## Rattus norvegicus RCSD domain containing 1 (Rcsd1) [A0A0G2K7I4]

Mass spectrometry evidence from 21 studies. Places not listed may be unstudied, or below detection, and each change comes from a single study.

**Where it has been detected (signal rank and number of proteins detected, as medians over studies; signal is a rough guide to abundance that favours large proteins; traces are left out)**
primitive heart tube [#940 of 7100 (1 study)]
glomerulus [#1200 of 6200 (1 study)]
thymus [#1100 of 3800 (1 study)]
cardiomyocytes [#1600 of 4000 (3 studies, 1500 to 2200)]
skeletal muscle [#1500 of 3400 (1 study)]
heart left ventricle [#1500 of 3300 (1 study)]
lung [#2300 of 7600 (2 studies, 1900 to 2700)]
heart [#1800 of 4500 (6 studies, 360 to 2500)]
right atrium [#2100 of 5700 (1 study)]
right ventricle [#2100 of 5300 (1 study)]
left ventricle [#2100 of 5400 (1 study)]
cardiac fibroblasts [#1500 of 2800 (1 study)]
left atrium [#2300 of 5600 (1 study)]
kidney [#3100 of 7600 (2 studies, 2700 to 3400)]
kidney tubules [#2800 of 5900 (1 study)]
heart primordium [#4000 of 7200 (1 study)]
hippocampus [#5800 of 8900 (2 studies, 5000 to 6700)]

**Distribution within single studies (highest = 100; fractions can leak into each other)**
skeletal muscle 100, lung 74, kidney 13

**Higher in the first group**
NHE6 knockout vs wild type, in hippocampus of 8.5-month-old male rats: 1.6× (n=7)

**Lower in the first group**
4 h after 13.5 min ischemia-reperfusion vs early time point, without preconditioning, in left ventricular myocardium of adult male Sprague-Dawley rats: 1.9× (n=8)
Tbx18 transduction vs GFP transduction, in neonatal rat ventricular myocytes in culture: 1.5× (n=5)

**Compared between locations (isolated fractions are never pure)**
defect callus with scaffold vs contralateral bone, diabetic rats, 21 days, in femoral bone tissue of rats: 2.9× higher (n=4)
tubules vs glomeruli, after ex vivo perifusion, in Rattus norvegicus: 4.7× lower (n=3)
lung vs kidney, in Rattus norvegicus: 5.1× higher (n=4)
leg muscle vs kidney, in Rattus norvegicus: 8.1× higher (n=4)